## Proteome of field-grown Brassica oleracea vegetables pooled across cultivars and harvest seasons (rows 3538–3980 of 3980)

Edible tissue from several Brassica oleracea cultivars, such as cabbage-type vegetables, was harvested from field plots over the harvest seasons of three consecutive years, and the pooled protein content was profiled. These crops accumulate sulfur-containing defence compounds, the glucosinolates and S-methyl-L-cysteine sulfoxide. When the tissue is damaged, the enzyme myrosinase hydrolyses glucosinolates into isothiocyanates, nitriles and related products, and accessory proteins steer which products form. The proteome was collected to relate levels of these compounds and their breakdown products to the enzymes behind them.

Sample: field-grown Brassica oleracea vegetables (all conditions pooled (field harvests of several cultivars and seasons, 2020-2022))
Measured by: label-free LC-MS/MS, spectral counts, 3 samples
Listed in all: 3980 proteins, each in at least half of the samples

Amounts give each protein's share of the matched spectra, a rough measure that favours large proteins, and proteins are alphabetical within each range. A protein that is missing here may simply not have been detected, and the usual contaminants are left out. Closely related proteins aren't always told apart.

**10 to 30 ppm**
Id	Protein
Bo1g021730.1	Ras-related small GTP-binding family protein
Bo1g024190.1	riboflavin kinase/FMN hydrolase
Bo1g049490.1	
Bo1g087980.1	Phosphoglycerate mutase family protein
Bo1g154900.1	
Bo2g064290.1	
Bo3g003920.1	Uncharacterized protein
Bo3g005640.1	Very-long-chain (3R)-3-hydroxyacyl-CoA dehydratase
Bo3g031950.1	
Bo3g039630.1	flowering time control protein-related / FCA gamma-related
Bo3g054420.1	Glycosyl hydrolase superfamily protein
Bo3g058610.1	Pseudouridine synthase family protein
Bo3g084300.1	Beta-ketoacyl synthase
Bo3g099370.1	GCR2-like 1
Bo4g016170.1	
Bo4g200820.1	DEGP protease 2
Bo5g020780.1	
Bo5g109800.1	
Bo5g123790.1	Uncharacterized protein
Bo6g079970.1	Major facilitator superfamily protein
Bo6g106480.1	
Bo7g003480.1	
Bo7g113670.1	
Bo9g174140.1	vacuolar protein sorting-associated protein 20.2
XP_013583302.1	BAHD acyltransferase At5g47980-like
XP_013584096.1	probable NADH dehydrogenase [ubiquinone] 1 alpha subcomplex subunit 12
XP_013586583.1	epidermal growth factor receptor substrate 15-like 1
XP_013586894.1	GPI transamidase component PIG-S
XP_013587107.1	2-oxoisovalerate dehydrogenase subunit alpha 1, mitochondrial
XP_013587185.1	heat shock 70 kDa protein 16
XP_013587525.1	probable pectate lyase 8
XP_013587983.1	angio-associated migratory cell protein
XP_013588426.1	ATP-dependent Clp protease proteolytic subunit 3, chloroplastic
XP_013588639.1	patellin-1-like isoform X1
XP_013589880.1	protein TONNEAU 1a-like
XP_013589891.1	protein C2-DOMAIN ABA-RELATED 7
XP_013589983.1	trafficking protein particle complex subunit 1
XP_013591501.1	transcription elongation factor SPT6-like
XP_013591508.1	protein CROWDED NUCLEI 1-like
XP_013591540.1	WD repeat-containing protein 11
XP_013591542.1	uncharacterized protein LOC106300039
XP_013591604.1	beta-fructofuranosidase, insoluble isoenzyme CWINV3
XP_013591870.1	phenylalanine--tRNA ligase, chloroplastic/mitochondrial
XP_013592106.1	isoleucine--tRNA ligase, cytoplasmic-like
XP_013592609.1	cytochrome P450 81D1
XP_013592845.1	uncharacterized protein LOC106301079
XP_013593128.1	30S ribosomal protein S1
XP_013593286.1	short-chain-enoyl-CoA hydratase
XP_013593384.1	cold shock domain-containing protein 3
XP_013595743.1	uncharacterized protein LOC106303927
XP_013595770.1	cellulose synthase A catalytic subunit 1
XP_013596399.1	UPF0725 protein At5g63820-like
XP_013596806.1	myosin-14
XP_013597177.1	cyclic phosphodiesterase
XP_013597437.1	vacuolar protein sorting-associated protein 54, chloroplastic
XP_013597677.1	probable pre-mRNA-splicing factor ATP-dependent RNA helicase
XP_013598238.1	cytochrome P450 81D11
XP_013598303.1	GPN-loop GTPase 1 isoform X1
XP_013598359.1	topless-related protein 3
XP_013598944.1	dehydration-responsive protein RD22
XP_013599428.1	protein RCC2
XP_013600047.1	tyrosine aminotransferase-like
XP_013600246.1	gamma-interferon-inducible lysosomal thiol reductase-like
XP_013600886.1	reticuline oxidase-like protein
XP_013601295.1	eukaryotic translation initiation factor isoform 4G-2-like isoform X1
XP_013602721.1	probable protein phosphatase 2C 58
XP_013603158.1	probable protein phosphatase 2C 58
XP_013603341.1	probably inactive leucine-rich repeat receptor-like protein kinase IMK2
XP_013604099.1	calmodulin-binding transcription activator 5 isoform X1
XP_013604682.1	nuclear pore complex protein NUP155-like
XP_013604871.1	NASP-related protein sim3
XP_013604987.1	peroxisomal fatty acid beta-oxidation multifunctional protein AIM1
XP_013605180.1	probable Ufm1-specific protease
XP_013605236.1	stress-induced-phosphoprotein 1 isoform X1
XP_013605455.1	bifunctional fucokinase/fucose pyrophosphorylase isoform X1
XP_013605617.1	BSD domain-containing protein 1-like
XP_013605657.1	photosystem I reaction center subunit XI, chloroplastic-like
XP_013605717.1	40S ribosomal protein S2-2
XP_013605837.1	UDP-glucuronic acid decarboxylase 1
XP_013605847.1	casein kinase II subunit alpha-like
XP_013606214.1	probable inactive receptor kinase At5g16590
XP_013606648.1	uncharacterized protein LOC106313397
XP_013607001.1	prohibitin-4, mitochondrial
XP_013607119.1	nudix hydrolase 14, chloroplastic
XP_013608124.1	DNA-damage-repair/toleration protein DRT100-like
XP_013608968.1	non-specific lipid-transfer protein-like 1
XP_013611256.1	mitochondrial import receptor subunit TOM7-2-like
XP_013611421.1	serine/threonine protein phosphatase 2A regulatory subunit B''alpha
XP_013611671.1	protein RRP5 homolog isoform X1
XP_013611914.1	golgin candidate 1
XP_013611977.1	SART-1 family protein DOT2
XP_013612468.1	N-alpha-acetyltransferase 25, NatB auxiliary subunit
XP_013612583.1	isoaspartyl peptidase/L-asparaginase 1
XP_013616038.1	ras GTPase-activating protein-binding protein 1-like
XP_013618109.1	acyl carrier protein 2, mitochondrial-like
XP_013618182.1	prolyl endopeptidase-like
XP_013618380.1	lectin-like protein At5g03350
XP_013618433.1	eukaryotic translation initiation factor NCBP-like
XP_013620754.1	glucan endo-1,3-beta-glucosidase 3
XP_013620921.1	probable pectin methyltransferase QUA2
XP_013621176.1	sec-independent protein translocase protein TATB, chloroplastic isoform X1
XP_013621504.1	uncharacterized protein LOC106327797
XP_013621768.1	sorting and assembly machinery component 50 homolog B-like
XP_013621956.1	plant UBX domain-containing protein 10-like
XP_013622290.1	nudix hydrolase 9
XP_013622450.1	DNA replication licensing factor MCM5
XP_013622845.1	actin-depolymerizing factor 3-like
XP_013622944.1	protein YIPF6 homolog
XP_013623200.1	3-hydroxyisobutyryl-CoA hydrolase-like protein 4, mitochondrial isoform X1
XP_013625139.1	uncharacterized protein LOC106331351
XP_013625806.1	ribosome-recycling factor
XP_013628573.1	1-deoxy-D-xylulose 5-phosphate reductoisomerase, chloroplastic
XP_013628581.1	calumenin-A
XP_013628590.1	serine carboxypeptidase-like 49
XP_013628953.1	peptide-N4-(N-acetyl-beta-glucosaminyl)asparagine amidase A
XP_013628986.1	MAR-binding filament-like protein 1
XP_013629101.1	histone H1.2-like
XP_013629381.1	threonine--tRNA ligase, chloroplastic/mitochondrial 2
XP_013630482.1	uncharacterized protein LOC106336253 isoform X1
XP_013630752.1	splicing factor 3B subunit 2-like
XP_013630756.1	acyl-[acyl-carrier-protein] desaturase 5, chloroplastic
XP_013630844.1	nucleolin 1-like
XP_013630878.1	expansin-A3
XP_013631034.1	UDP-N-acetylglucosamine diphosphorylase 2 isoform X1
XP_013631143.1	U2 small nuclear ribonucleoprotein B'' isoform X1
XP_013631427.1	psbP domain-containing protein 6, chloroplastic isoform X1
XP_013631609.1	uncharacterized protein LOC106337112
XP_013632093.1	psbP-like protein 1, chloroplastic isoform X1
XP_013632118.1	50S ribosomal protein L28, chloroplastic
XP_013632270.1	calcineurin subunit B-like
XP_013633575.1	4-diphosphocytidyl-2-C-methyl-D-erythritol kinase, chloroplastic
XP_013633847.1	eukaryotic translation initiation factor 3 subunit J-like
XP_013635597.1	syntaxin-71
XP_013635617.1	brefeldin A-inhibited guanine nucleotide-exchange protein 2
XP_013635710.1	fatty-acid-binding protein 1-like
XP_013635923.1	putative leucine-rich repeat-containing protein DDB_G0290503 isoform X1
XP_013635953.1	beta-glucosidase 10-like isoform X1
XP_013636191.1	calmodulin-binding transcription activator 3 isoform X1
XP_013636477.1	ATP-dependent zinc metalloprotease FTSH 3, mitochondrial
XP_013636596.1	serine/threonine-protein phosphatase BSL3
XP_013637284.1	phosphomannomutase
XP_013637401.1	ribulose bisphosphate carboxylase small chain F1, chloroplastic-like
XP_013637434.1	heat shock 70 kDa protein 8
XP_013638106.1	uncharacterized protein LOC106343440
XP_013638520.1	3-dehydrosphinganine reductase TSC10A
XP_013638879.1	uncharacterized protein LOC106344044
XP_013638940.1	uncharacterized protein LOC106344102
XP_013639321.1	uncharacterized protein LOC106344496

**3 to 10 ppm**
Id	Description
Bo00418s120.1	
Bo1g007430.1	
Bo1g045400.1	calcineurin B-like 3
Bo1g053420.1	
Bo1g056650.1	unknown protein
Bo2g047480.1	DNA primases
Bo3g022700.1	Uncharacterized protein
Bo3g034570.1	
Bo3g048740.1	Transcription initiation factor IIF subunit alpha
Bo3g071630.1	
Bo3g143590.1	
Bo3g152730.1	
Bo3g181090.1	
Bo4g021650.1	
Bo4g045690.1	
Bo4g121650.1	Uncharacterized protein
Bo4g157510.1	
Bo4g182460.1	
Bo4g195640.1	
Bo5g003340.1	importin alpha isoform 6
Bo5g005680.1	
Bo5g039590.1	
Bo5g042750.1	UDP-glucose dehydrogenase 1
Bo5g070990.1	Uncharacterized protein
Bo5g144760.1	MAPK phosphatase 2
Bo5g150260.1	Zinc-binding dehydrogenase family protein
Bo6g010880.1	
Bo6g061050.1	
Bo6g112680.1	Cupredoxin superfamily protein
Bo7g021530.1	Thioredoxin superfamily protein
Bo7g065110.1	Uncharacterized protein
Bo7g096480.1	tRNA (guanine-N(7)-)-methyltransferase
Bo7g097770.1	
Bo7g116870.1	
Bo8g077200.1	Uncharacterized protein
Bo8g089790.1	
Bo8g101120.1	riboflavin biosynthesis protein, putative
Bo8g105660.1	
Bo9g024560.1	
Bo9g031100.1	methionine gamma-lyase
Bo9g072810.1	
Bo9g137030.1	Uncharacterized protein
Bo9g139390.1	telomeric repeat binding protein 1
Bo9g161620.1	
Bo9g181500.1	
XP_013583647.1	serine-threonine kinase receptor-associated protein
XP_013583950.1	reticulon-like protein B8
XP_013583997.1	protein SCO1 homolog 1, mitochondrial
XP_013584145.1	acyl-coenzyme A thioesterase 13-like
XP_013585317.1	probable glycerol-3-phosphate dehydrogenase
XP_013585580.1	gamma-aminobutyrate transaminase POP2, mitochondrial isoform X1
XP_013585593.1	uncharacterized protein LOC106294552
XP_013585615.1	uncharacterized protein LOC106294564
XP_013585896.1	biotin carboxyl carrier protein of acetyl-CoA carboxylase
XP_013585983.1	uncharacterized protein LOC106294850
XP_013586038.1	CTP synthase-like
XP_013586220.1	topless-related protein 2-like
XP_013586254.1	UDP-glycosyltransferase 71C3
XP_013586384.1	31 kDa ribonucleoprotein, chloroplastic isoform X1
XP_013586463.1	plant intracellular Ras-group-related LRR protein 6
XP_013586479.1	vacuolar protein sorting-associated protein 41 homolog
XP_013586584.1	calmodulin-binding transcription activator 6
XP_013586769.1	uncharacterized protein LOC106295422 isoform X1
XP_013586922.1	thiamine biosynthetic bifunctional enzyme BTH1, chloroplastic
XP_013586943.1	ERAD-associated E3 ubiquitin-protein ligase component HRD3A
XP_013587190.1	probable inactive receptor kinase RLK902
XP_013587378.1	quinone oxidoreductase-like protein At1g23740, chloroplastic
XP_013587474.1	histone deacetylase 15
XP_013587578.1	tRNA pseudouridine synthase A, mitochondrial
XP_013587959.1	3beta-hydroxysteroid-dehydrogenase/decarboxylase isoform 1-like isoform X1
XP_013587998.1	1-acyl-sn-glycerol-3-phosphate acyltransferase 2
XP_013588005.1	beta-hexosaminidase 3
XP_013588022.1	uncharacterized protein LOC106296435
XP_013588133.1	epidermis-specific secreted glycoprotein EP1-like
XP_013589731.1	HIPL1 protein
XP_013589821.1	uncharacterized protein LOC106298271 isoform X1
XP_013589843.1	alpha-1,3/1,6-mannosyltransferase ALG2
XP_013589866.1	FKBP12-interacting protein of 37 kDa-like
XP_013589965.1	ubiquitin thioesterase OTU1
XP_013590228.1	sm-like protein LSM8
XP_013591124.1	pre-mRNA-splicing factor CWC22 homolog
XP_013591285.1	receptor protein kinase TMK1
XP_013591413.1	uncharacterized protein LOC106299939
XP_013591451.1	pyrophosphate-energized vacuolar membrane proton pump 1-like
XP_013591662.1	aspartic proteinase Asp1
XP_013591742.1	uncharacterized protein LOC106300193
XP_013591821.1	uncharacterized protein LOC106300259
XP_013591842.1	far upstream element-binding protein 2
XP_013591845.1	thioredoxin-like protein CDSP32, chloroplastic
XP_013591908.1	lipoxygenase 6, chloroplastic
XP_013591912.1	BTB/POZ domain-containing protein POB1 isoform X1
XP_013592034.1	4-coumarate--CoA ligase 1
XP_013592310.1	microtubule-associated protein 70-1-like
XP_013592405.1	DEAD-box ATP-dependent RNA helicase 11
XP_013592499.1	uncharacterized protein LOC106300812
XP_013592606.1	mannosyl-oligosaccharide glucosidase GCS1
XP_013592632.1	probable methyltransferase PMT18
XP_013592773.1	binding partner of ACD11 1 isoform X1
XP_013592825.1	vacuolar protein sorting-associated protein 52 A
XP_013593265.1	uncharacterized protein LOC106301421
XP_013593310.1	probable polygalacturonase
XP_013593546.1	cycloartenol synthase-like
XP_013593661.1	HMG-Y-related protein A-like
XP_013593734.1	binding partner of ACD11 1 isoform X1
XP_013593858.1	glucose-6-phosphate 1-dehydrogenase, cytoplasmic isoform 1-like
XP_013593939.1	uncharacterized protein LOC106301983 isoform X1
XP_013594119.1	peroxidase 50-like
XP_013594368.1	uncharacterized protein LOC106302380
XP_013595560.1	V-type proton ATPase subunit G2
XP_013595696.1	uncharacterized protein LOC106303892
XP_013595853.1	heat shock 70 kDa protein 9, mitochondrial-like
XP_013596155.1	potassium transporter 13
XP_013596188.1	zinc finger CCCH domain-containing protein 36-like
XP_013596214.1	mitochondrial intermembrane space import and assembly protein 40
XP_013596248.1	thioredoxin H1
XP_013597433.1	glutathione reductase, cytosolic
XP_013597546.1	tRNA (guanine(10)-N2)-methyltransferase homolog
XP_013597851.1	multiple organellar RNA editing factor 1, mitochondrial-like
XP_013597883.1	probable polygalacturonase
XP_013598320.1	peptidyl-prolyl cis-trans isomerase FKBP42-like
XP_013598340.1	protein HASTY 1
XP_013598394.1	putative protease Do-like 14
XP_013598483.1	transmembrane protein 87A
XP_013598614.1	peptide-N(4)-(N-acetyl-beta-glucosaminyl)asparagine amidase
XP_013599401.1	amidophosphoribosyltransferase 1, chloroplastic
XP_013599531.1	target of Myb protein 1-like
XP_013599719.1	asparagine--tRNA ligase, chloroplastic/mitochondrial
XP_013600223.1	ubiquitin fusion degradation protein 1 homolog isoform X2
XP_013601914.1	CCR4-NOT transcription complex subunit 1-like
XP_013602080.1	ubiquitin-like modifier-activating enzyme 5 isoform X1
XP_013602107.1	GRF1-interacting factor 2-like
XP_013602130.1	probable apyrase 5
XP_013602195.1	cytochrome c oxidase assembly protein COX11, mitochondrial-like
XP_013602249.1	probable calcium-binding protein CML13
XP_013603339.1	LOW QUALITY PROTEIN: putative 12-oxophytodienoate reductase-like protein 2A
XP_013604063.1	B3 domain-containing transcription factor VRN1
XP_013604270.1	protein XAP5 CIRCADIAN TIMEKEEPER-like
XP_013604315.1	probable phosphoinositide phosphatase SAC9 isoform X1
XP_013605017.1	U-box domain-containing protein 4
XP_013605138.1	protein IQ-DOMAIN 32-like
XP_013605276.1	ACT domain-containing protein ACR11-like
XP_013605647.1	serine--tRNA ligase, chloroplastic/mitochondrial
XP_013605681.1	UPF0202 protein At3g57940
XP_013605790.1	putative clathrin assembly protein At5g35200
XP_013606037.1	26S proteasome non-ATPase regulatory subunit 10
XP_013606321.1	cytochrome P450 71A1-like
XP_013606326.1	RNA-binding protein CP33, chloroplastic
XP_013606677.1	uncharacterized protein LOC106313424 isoform X1
XP_013607019.1	uncharacterized protein LOC106313680
XP_013607465.1	xyloglucan endotransglucosylase/hydrolase protein 9
XP_013608092.1	folate synthesis bifunctional protein, mitochondrial
XP_013608162.1	uncharacterized protein LOC106314905
XP_013608758.1	ubiquinol-cytochrome-c reductase complex assembly factor 1-like
XP_013608789.1	ribosome biogenesis protein WDR12 homolog
XP_013609035.1	protein phosphatase 1 regulatory subunit 12C isoform X1
XP_013609047.1	adenosine deaminase-like protein
XP_013609560.1	sericin 1
XP_013609828.1	U4/U6 small nuclear ribonucleoprotein Prp31
XP_013610199.1	sm-like protein LSM5
XP_013610906.1	probable pectinesterase/pectinesterase inhibitor 64
XP_013610979.1	peptide-N4-(N-acetyl-beta-glucosaminyl)asparagine amidase A-like
XP_013611003.1	CBL-interacting serine/threonine-protein kinase 26 isoform X1
XP_013611173.1	pre-rRNA-processing protein TSR2 homolog
XP_013611292.1	ATP-dependent Clp protease ATP-binding subunit ClpX-like
XP_013611335.1	splicing factor U2af large subunit A-like isoform X1
XP_013611384.1	probable glucan 1,3-alpha-glucosidase
XP_013611408.1	uncharacterized protein LOC106318103 isoform X1
XP_013611720.1	interferon-induced guanylate-binding protein 2
XP_013611847.1	glutaredoxin-C1-like
XP_013611978.1	UPF0051 protein ABCI8, chloroplastic
XP_013611984.1	glucosamine 6-phosphate N-acetyltransferase
XP_013612083.1	probable inactive receptor kinase At5g10020
XP_013612304.1	probable zinc protease PqqL
XP_013612425.1	plant UBX domain-containing protein 10
XP_013612445.1	heparanase-like protein 1
XP_013612590.1	mitochondrial outer membrane import complex protein METAXIN
XP_013612620.1	4-coumarate--CoA ligase-like 7
XP_013612837.1	DNA ligase 1
XP_013612909.1	pullulanase 1, chloroplastic isoform X1
XP_013613148.1	WPP domain-interacting tail-anchored protein 1
XP_013613160.1	probable NADH dehydrogenase [ubiquinone] 1 alpha subcomplex subunit 5, mitochondrial
XP_013613204.1	alternative NAD(P)H-ubiquinone oxidoreductase C1, chloroplastic/mitochondrial
XP_013613487.1	phospholipase A2-alpha
XP_013613930.1	3-isopropylmalate dehydratase large subunit isoform X1
XP_013614208.1	vesicle-associated membrane protein 711
XP_013614433.1	probable aminopyrimidine aminohydrolase, mitochondrial
XP_013614754.1	T-complex protein 1 subunit zeta 1
XP_013615913.1	plant UBX domain-containing protein 8-like
XP_013617282.1	aldehyde dehydrogenase family 3 member F1 isoform X2
XP_013617920.1	ketohexokinase
XP_013618041.1	methylthioalkylmalate synthase 1, chloroplastic-like
XP_013618093.1	translation initiation factor eIF-2B subunit gamma
XP_013618600.1	uncharacterized protein At1g32220, chloroplastic
XP_013620085.1	NADH dehydrogenase [ubiquinone] 1 beta subcomplex subunit 10-B
XP_013620294.1	phototropin-2-like isoform X1
XP_013620444.1	sister chromatid cohesion protein PDS5 homolog A-like isoform X1
XP_013621099.1	protein phosphatase 1 regulatory subunit pprA-like isoform X1
XP_013621415.1	geraniol 8-hydroxylase-like
XP_013621706.1	NASP-related protein sim3-like
XP_013621878.1	serine carboxypeptidase-like 29
XP_013621902.1	glutaredoxin-C1
XP_013621915.1	translin
XP_013621917.1	G-type lectin S-receptor-like serine/threonine-protein kinase At1g67520
XP_013622147.1	DNA replication licensing factor MCM4
XP_013622215.1	vesicle-fusing ATPase-like
XP_013622456.1	D-amino-acid transaminase, chloroplastic
XP_013622482.1	uncharacterized protein LOC106328559
XP_013622531.1	protein arginine N-methyltransferase 1.5-like
XP_013622685.1	probable sucrose-phosphatase 1
XP_013622722.1	uncharacterized protein LOC106328758
XP_013622840.1	transcription initiation factor IIB-1
XP_013622907.1	50S ribosomal protein L25-like
XP_013622936.1	haloacid dehalogenase-like hydrolase domain-containing protein Sgpp isoform X1
XP_013623227.1	elongation factor 1-beta 2-like
XP_013625049.1	phospholipase D alpha 2-like
XP_013625212.1	uridine nucleosidase 1
XP_013625254.1	thylakoid ADP,ATP carrier protein, chloroplastic
XP_013625531.1	protein DCL, chloroplastic
XP_013626967.1	glycine-rich cell wall structural protein-like
XP_013627680.1	histone deacetylase 19 isoform X1
XP_013628232.1	anamorsin homolog
XP_013628255.1	uncharacterized protein LOC106334511
XP_013628410.1	plant intracellular Ras-group-related LRR protein 9-like
XP_013628586.1	leucine-rich repeat receptor-like serine/threonine-protein kinase BAM1
XP_013628813.1	auxilin-related protein 2-like isoform X1
XP_013628853.1	MAP3K epsilon protein kinase 1
XP_013628907.1	DNA polymerase V
XP_013629222.1	putative transcription elongation factor SPT5 homolog 1
XP_013629227.1	RNA polymerase II degradation factor 1-like isoform X1
XP_013629411.1	uncharacterized protein LOC106335436
XP_013629461.1	mechanosensitive ion channel protein 5
XP_013629476.1	glutamyl-tRNA(Gln) amidotransferase subunit B, chloroplastic/mitochondrial isoform X1
XP_013629634.1	probable beta-1,4-xylosyltransferase IRX10L
XP_013629651.1	dentin sialophosphoprotein
XP_013629728.1	PRA1 family protein B4
XP_013629787.1	ubiquitin domain-containing protein DSK2b-like
XP_013629890.1	uncharacterized protein LOC106335818
XP_013630082.1	glucosidase 2 subunit beta isoform X1
XP_013630290.1	thylakoid lumenal 19 kDa protein, chloroplastic
XP_013630788.1	plastidic glucose transporter 4
XP_013631150.1	lysosomal Pro-X carboxypeptidase-like
XP_013631184.1	serine/arginine-rich SC35-like splicing factor SCL30
XP_013631256.1	multiple organellar RNA editing factor 2, chloroplastic-like
XP_013631419.1	protein RETICULATA-like
XP_013631452.1	UPF0160 protein-like isoform X1
XP_013631523.1	uncharacterized protein LOC106337051
XP_013631742.1	OTU domain-containing protein 6B-like
XP_013631824.1	coatomer subunit epsilon-2-like
XP_013631975.1	vesicle-associated protein 1-2
XP_013633619.1	BRCA1-A complex subunit BRE
XP_013633760.1	nitrilase 2-like
XP_013633814.1	disease resistance protein RPP8-like
XP_013636009.1	LOW QUALITY PROTEIN: uncharacterized protein LOC106341829
XP_013636116.1	UBP1-associated protein 2B
XP_013636381.1	LRR repeats and ubiquitin-like domain-containing protein At2g30105
XP_013636473.1	inositol 1,3,4-trisphosphate 5/6-kinase 4 isoform X1
XP_013636572.1	protein ACCUMULATION AND REPLICATION OF CHLOROPLASTS 6, chloroplastic
XP_013636743.1	long-chain-fatty-acid--[acyl-carrier-protein] ligase AEE15, chloroplastic
XP_013636753.1	myosin-11
XP_013636863.1	5'-adenylylsulfate reductase 2, chloroplastic
XP_013636937.1	tubulin-folding cofactor D
XP_013636951.1	thylakoid lumenal 17.9 kDa protein, chloroplastic
XP_013636994.1	probable galactinol--sucrose galactosyltransferase 5
XP_013637149.1	inner membrane protein ALBINO3, chloroplastic
XP_013637355.1	S-adenosylmethionine synthase 3-like
XP_013637566.1	chaperone protein DnaJ-like
XP_013637638.1	switch-associated protein 70-like
XP_013637666.1	probable transcription factor PosF21
XP_013637686.1	uncharacterized protein LOC106343097
XP_013637713.1	GDSL esterase/lipase APG
XP_013638232.1	probable ribose-5-phosphate isomerase 3, chloroplastic
XP_013638423.1	BRISC complex subunit Abro1
XP_013638498.1	uncharacterized protein LOC106343747
XP_013638503.1	protein CWC15 homolog isoform X2
XP_013638545.1	protein FLUORESCENT IN BLUE LIGHT, chloroplastic isoform X1
XP_013638768.1	uncharacterized protein LOC106343919
XP_013638801.1	protein LHCP TRANSLOCATION DEFECT-like

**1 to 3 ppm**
Id	Protein
Bo9g150140.1	
XP_013586735.1	insulin-degrading enzyme-like isoform X1
XP_013586831.1	probable acyl-CoA dehydrogenase IBR3 isoform X1
XP_013587628.1	oxysterol-binding protein-related protein 3B
XP_013587823.1	topoisomerase 1-associated factor 1
XP_013593570.1	long chain base biosynthesis protein 1
XP_013605921.1	uncharacterized protein LOC106312809 isoform X1
XP_013606211.1	zinc finger CCCH domain-containing protein 64
XP_013607299.1	probable ADP-ribosylation factor GTPase-activating protein AGD8
XP_013616447.1	uncharacterized protein LOC106322846 isoform X1
XP_013620969.1	topless-related protein 4-like isoform X1
XP_013628571.1	peroxisomal membrane protein PEX14
XP_013629466.1	uncharacterized protein LOC106335481
XP_013629631.1	1-aminocyclopropane-1-carboxylate oxidase homolog 12-like isoform X1
XP_013636398.1	probable inactive shikimate kinase like 2, chloroplastic isoform X1
XP_013636406.1	probable alpha,alpha-trehalose-phosphate synthase
XP_013637055.1	expansin-like A2
XP_013637474.1	uncharacterized protein At2g24330